## CRYM – Ketimine reductase mu-crystallin in Gallus gallus [A0A1L1RZH6]

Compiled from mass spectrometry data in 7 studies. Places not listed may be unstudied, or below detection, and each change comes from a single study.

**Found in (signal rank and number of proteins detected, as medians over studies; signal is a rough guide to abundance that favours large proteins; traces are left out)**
* midbrain — #620 of 5800 (1 study)
* brain — #1100 of 6300 (1 study)
* liver — #1600 of 5300 (1 study)
* chondrogenic micromass culture — #1800 of 5900 (1 study)
* DT40 cells — #2600 of 6100 (1 study)
* bursa of Fabricius (Gallus gallus with Reticuloendotheliosis virus) — #3200 of 5600 (1 study)

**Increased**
* chondrogenic micromass cultures from chicken embryonic limb bud chondroprogenitor cells | day 6 vs day 1 of chondrogenic culture | 1.9× (n=3)

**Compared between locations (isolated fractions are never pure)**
* Gallus gallus embryo cells | migrasomes (collagen) vs cell body | 1.4× lower (n=3)
* Gallus gallus embryo cells | migrasomes (trypsin) vs cell body | 1.5× lower (n=2)